Title: CB1 cannabinoid receptor-interacting protein 1 (CNRIP1) in Macaca fascicularis [Q9GKT6]

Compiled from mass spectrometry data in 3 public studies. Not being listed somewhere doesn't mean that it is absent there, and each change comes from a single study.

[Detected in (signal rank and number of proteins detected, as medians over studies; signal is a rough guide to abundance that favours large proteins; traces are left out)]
• cerebral cortex | no. 440 of 5300 (1 study)
• spinal cord | no. 920 of 5200 (1 study)
• liver | no. 2800 of 4300 (1 study)

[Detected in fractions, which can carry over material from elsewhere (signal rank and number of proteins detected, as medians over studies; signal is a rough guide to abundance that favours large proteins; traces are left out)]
• cerebral cortex, synaptosomes | no. 440 of 7900 (1 study)